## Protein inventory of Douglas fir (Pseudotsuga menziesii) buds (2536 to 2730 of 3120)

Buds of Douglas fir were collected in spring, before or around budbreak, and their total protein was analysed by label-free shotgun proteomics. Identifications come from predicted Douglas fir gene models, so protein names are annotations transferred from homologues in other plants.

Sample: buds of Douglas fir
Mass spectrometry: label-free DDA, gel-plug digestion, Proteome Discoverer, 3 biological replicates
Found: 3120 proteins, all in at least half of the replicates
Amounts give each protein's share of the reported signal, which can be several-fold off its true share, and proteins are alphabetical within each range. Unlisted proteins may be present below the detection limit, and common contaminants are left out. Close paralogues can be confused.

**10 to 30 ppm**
KRHB5_HUMAN; PSME_00000065-RA (ATP-dependent DNA helicase DDM1); PSME_00000267-RA (xylose isomerase); PSME_00000494-RA (probable aminotransferase TAT2 isoform X2); PSME_00000598-RA (putative protease Do-like 14); PSME_00000600-RA (COP9 signalosome complex subunit 6a); PSME_00000627-RA (lysosomal alpha-mannosidase-like isoform 1); PSME_00000628-RA (Fatty acid hydroxylase superfamily isoform 2); PSME_00000878-RA (Uncharacterized protein isoform 2); PSME_00000924-RA (DNA polymerase delta subunit 3-like isoform X1); PSME_00001066-RA (protein transport protein SEC23); PSME_00001370-RA (thioredoxin-like protein AAED1, chloroplastic isoform X1); PSME_00001420-RA (tryptophan--tRNA ligase, cytoplasmic); PSME_00001508-RA (uninformative); PSME_00001542-RA (ADP-glucose phosphorylase); PSME_00001632-RA (exocyst complex component EXO70A1); PSME_00001643-RA (prosaposin-like isoform X1); PSME_00002049-RA (E3 ubiquitin-protein ligase RGLG1-like); PSME_00002310-RA (double-stranded RNA-binding protein 1-like); PSME_00002343-RA (glycogen phosphorylase 1-like); PSME_00002379-RA (protein PAT1 homolog 1-like isoform X1); PSME_00002763-RA (ras-related protein Rab7-like); PSME_00002859-RA (elongation factor Ts, mitochondrial); PSME_00003125-RA (UDP-glucose:glycoprotein glucosyltransferase); PSME_00003126-RA (UDP-glucose:glycoprotein glucosyltransferase-like); PSME_00003364-RA (enhancer of mRNA-decapping protein 4); PSME_00003390-RA (catalase isozyme 1-like).
PSME_00003586-RA (probable phosphoribosylformylglycinamidine synthase, chloroplastic/mitochondrial); PSME_00004036-RA (mannosyl-oligosaccharide 1,2-alpha-mannosidase MNS1 isoform X1); PSME_00004319-RA (probable phenylalanine--tRNA ligase beta subunit); PSME_00004962-RA (anthocyanidin reductase); PSME_00005056-RA (CO(2)-response secreted protease); PSME_00005174-RA (phosphoenolpyruvate carboxykinase); PSME_00005581-RA (probable galactinol--sucrose galactosyltransferase 2); PSME_00005711-RA (not_annotated); PSME_00005765-RA (putative chromatin-remodeling complex ATPase chain); PSME_00006060-RA (nudix hydrolase 19, chloroplastic); PSME_00006308-RA (nuclear cap-binding protein subunit 1); PSME_00006330-RA; PSME_00006399-RA (5'-adenylylsulfate reductase 3, chloroplastic); PSME_00006859-RA (ubiquitin carboxyl-terminal hydrolase 13 isoform X1); PSME_00007239-RA (ubiquitin-conjugating enzyme 25, E2-like protein); PSME_00007303-RA (2-methylene-furan-3-one reductase-like); PSME_00007733-RA (partner of Y14 and mago); PSME_00007937-RA (peptidase, putative); PSME_00008299-RA (aldehyde dehydrogenase family 2 member C4); PSME_00008387-RA (beta-galactosidase 8); PSME_00009192-RA (Coatomer subunit beta-1); PSME_00009260-RA; PSME_00009571-RA (alpha-L-arabinofuranosidase 1); PSME_00009829-RA (peroxidase 27-like); PSME_00010081-RA (tropinone reductase homolog); PSME_00010306-RA (phosphoenolpyruvate carboxykinase); PSME_00010361-RA (alpha-glucan water dikinase, chloroplastic-like).
PSME_00010463-RA (putative cell division cycle ATPase); PSME_00010464-RA (serine/arginine-rich-splicing factor SR34-like); PSME_00010498-RA (glutathione S-transferase, amino-terminal domain protein); PSME_00010581-RA (nardilysin); PSME_00010813-RA (patellin-3-like isoform X1); PSME_00011170-RA (GDSL esterase/lipase At4g16230); PSME_00011723-RA (protein trichome birefringence-like 2); PSME_00011762-RA (cation diffusion facilitator family transporter); PSME_00011848-RA (probable low-specificity L-threonine aldolase 1 isoform X1); PSME_00011959-RA (ER membrane protein complex subunit 4); PSME_00012250-RA (1-Cys peroxiredoxin PER1); PSME_00012569-RA (Chain A family protein); PSME_00012578-RA (chorismate mutase 1, chloroplastic); PSME_00012888-RA (COP9 signalosome complex subunit 1); PSME_00013572-RA (BAG family molecular chaperone regulator 1); PSME_00013756-RA (beta-galactosidase-like); PSME_00013780-RA (pto-interacting protein 1); PSME_00013834-RA (probable glutamate dehydrogenase 3); PSME_00014592-RA (cytochrome P450 77A3); PSME_00015161-RA (protein FAM98B); PSME_00015869-RA (thioredoxin-like protein); PSME_00015997-RA (transportin-1-like isoform X2); PSME_00016087-RA (thaumatin-like protein); PSME_00016217-RA (putative nuclear matrix constituent protein 1-like protein isoform X2); PSME_00016277-RA (ubiquinol oxidase 1a, mitochondrial-like); PSME_00017190-RA (probable alpha-galactosidase); PSME_00017292-RA (3-deoxy-manno-octulosonate cytidylyltransferase, mitochondrial-like).
PSME_00017326-RA (ATP-sulfurylase 3, chloroplastic); PSME_00017330-RA (pyruvate, phosphate dikinase, chloroplastic); PSME_00017673-RA (serine racemase); PSME_00017753-RA (glycerophosphodiester phosphodiesterase GDPDL3 isoform X1); PSME_00018097-RA (ankyrin repeat domain-containing protein 2); PSME_00018767-RA (acetyl-CoA carboxylase beta subunit (chloroplast)); PSME_00019171-RA (purple acid phosphatase 3-like isoform X1); PSME_00019346-RA (aconitate hydratase, cytoplasmic); PSME_00019923-RA (peroxidase 31); PSME_00019961-RA (Stearoy-ACP desaturase); PSME_00019987-RA (zinc finger protein GIS2); PSME_00020165-RA (SCY1-like protein 2); PSME_00020763-RA (novel plant SNARE 11); PSME_00021635-RA (Peroxidase superfamily protein); PSME_00021898-RA (beta-D-xylosidase 4-like); PSME_00021906-RA (D-2-hydroxyglutarate dehydrogenase, mitochondrial isoform X2); PSME_00022499-RA (methionine S-methyltransferase); PSME_00023406-RA (protein STRICTOSIDINE SYNTHASE-LIKE 6); PSME_00023459-RA (serine carboxypeptidase-like); PSME_00023563-RA (Core-2/I-branching beta-1,6-N-acetylglucosaminyltransferase family protein); PSME_00023785-RA (peptidyl-prolyl cis-trans isomerase CYP26-2, chloroplastic); PSME_00023862-RA (NPL4-like protein 1); PSME_00024955-RA (BURP domain protein precursor); PSME_00025089-RA (L-ascorbate peroxidase 3, peroxisomal); PSME_00025892-RA (far upstream element-binding protein 1-like); PSME_00026026-RA (glutathione S-transferase U17-like isoform X2); PSME_00026147-RA (4-coumarate--CoA ligase-like 7).
PSME_00026983-RA (vacuolar-sorting receptor 1-like); PSME_00027527-RA (protein NETWORKED 1A); PSME_00027585-RA (peroxisomal primary amine oxidase); PSME_00027902-RA; PSME_00028178-RA (retinol dehydrogenase 12-like); PSME_00028698-RA (psbP domain-containing protein 6, chloroplastic); PSME_00028776-RA; PSME_00028787-RA (Rieske (2Fe-2S) domain-containing protein); PSME_00029052-RA (hydroxymethylglutaryl-CoA lyase, mitochondrial-like isoform X1); PSME_00029203-RA (ABC transporter I family member 20 isoform X1); PSME_00029325-RA (strictosidine synthase 1-like); PSME_00029685-RA (endoplasmic oxidoreductin-2-like isoform X1); PSME_00029973-RA (scopoletin glucosyltransferase); PSME_00030178-RA (uridine-cytidine kinase C); PSME_00030188-RA (probable ribokinase); PSME_00030252-RA (probable enoyl-CoA hydratase, mitochondrial); PSME_00030564-RA (probable cytosolic oligopeptidase A); PSME_00030653-RA (not_annotated); PSME_00030812-RA (26S proteasome non-ATPase regulatory subunit 8 homolog A); PSME_00030837-RA (vacuolar-processing enzyme); PSME_00030911-RA (Nuclear transport factor 2 (NTF2) family protein); PSME_00031582-RA (target of Myb protein 1); PSME_00031685-RA (brefeldin A-inhibited guanine nucleotide-exchange protein 2); PSME_00032420-RA (pirin-like protein isoform X3); PSME_00032893-RA (Periplasmic beta-glucosidase); PSME_00033380-RA (peroxidase 4-like); PSME_00033866-RA (Transmembrane nine 7 isoform 1).
PSME_00034246-RA (phosphoglucan phosphatase LSF1, chloroplastic); PSME_00034555-RA (U3 small nucleolar RNA-interacting protein 2-like); PSME_00034966-RA (pheophorbide a oxygenase, chloroplastic-like); PSME_00035873-RA (linoleate 13S-lipoxygenase 3-1, chloroplastic-like); PSME_00036722-RA (probable linoleate 9S-lipoxygenase 5); PSME_00036991-RA (not_annotated); PSME_00037335-RA (protein RALF-like 33); PSME_00037453-RA; PSME_00037687-RA (probable histone H2B.3); PSME_00037794-RA (germin-like protein subfamily 1 member 13-like); PSME_00037866-RA (adipocyte plasma membrane-associated protein-like); PSME_00038053-RA (magnesium-chelatase subunit ChlH, chloroplastic-like); PSME_00038196-RA (fibrous sheath CABYR-binding protein-like isoform X2); PSME_00038357-RA (peroxidase 55-like); PSME_00038471-RA (Signal recognition particle 54 kDa protein); PSME_00039391-RA (lipase-like PAD4); PSME_00039623-RA (ribulose-1,5 bisphosphate carboxylase/oxygenase large subunit N-methyltransferase, chloroplastic); PSME_00039672-RA (stress-related protein-like); PSME_00039878-RA (myelodysplasia-myeloid leukemia factor 1-interacting protein); PSME_00040688-RA (serine/arginine-rich splicing factor RSZ22A-like isoform X1); PSME_00041249-RA (not_annotated); PSME_00041823-RA (monodehydroascorbate reductase); PSME_00042689-RA (bifunctional dihydroflavonol 4-reductase/flavanone 4-reductase); PSME_00042913-RA (DPP6 N-terminal domain-like protein); PSME_00043263-RA (protein PMR5); PSME_00043607-RA (beta-amylase 1, chloroplastic-like); PSME_00043627-RA (hypersensitive-induced response protein 4).
PSME_00043689-RA (putative germin-like protein 2-1); PSME_00044127-RA (non-specific phospholipase C4 isoform X2); PSME_00044862-RA (phosphoenolpyruvate carboxylase 4-like); PSME_00044892-RA (splicing factor 3B subunit 3); PSME_00045097-RA (glucan endo-1,3-beta-glucosidase 3 isoform X2); PSME_00045666-RA (primary amine oxidase-like); PSME_00045762-RA (dr1-associated corepressor isoform X2); PSME_00047487-RA (14-3-3 protein 4); PSME_00047618-RA (patellin-6); PSME_00048026-RA (protease Do-like 1, chloroplastic isoform X1); PSME_00048091-RA (hydroquinone glucosyltransferase-like); PSME_00048381-RA (glycine-rich RNA-binding protein 3, mitochondrial-like); PSME_00048649-RA (heterogeneous nuclear ribonucleoprotein 1); PSME_00048997-RA (flavonol synthase/flavanone 3-hydroxylase); PSME_00049132-RA (Chloroplastic lipocalin); PSME_00049307-RA (desumoylating isopeptidase 1); PSME_00050097-RA (mitogen-activated protein kinase homolog NTF6); PSME_00050167-RA (cytochrome B5 isoform D); PSME_00051263-RA (homogentisate 1,2-dioxygenase); PSME_00052049-RA (6,7-dimethyl-8-ribityllumazine synthase, chloroplastic); PSME_00052480-RA (scopoletin glucosyltransferase); PSME_00052788-RA (2-methylene-furan-3-one reductase-like); PSME_00052810-RA (germin-like protein 8-14); PSME_00053481-RA (major allergen Pru ar 1); PSME_00054033-RA (protein YLS9-like); PSME_00054209-RA (feruloyl CoA ortho-hydroxylase 2-like); PSME_00054702-RA (benzyl alcohol O-benzoyltransferase-like).
PSME_00054944-RA (UDP-glycosyltransferase 74E1); PSME_00055484-RA (cytochrome P450 76C1); PSME_00055952-RA (chloroplast stem-loop binding protein of 41 kDa a, chloroplastic); PSME_00056562-RA (UDP-glycosyltransferase 73D1-like); PSME_00056852-RA (trafficking protein particle complex subunit 12); PSME_00057057-RA (serine carboxypeptidase-like enzyme).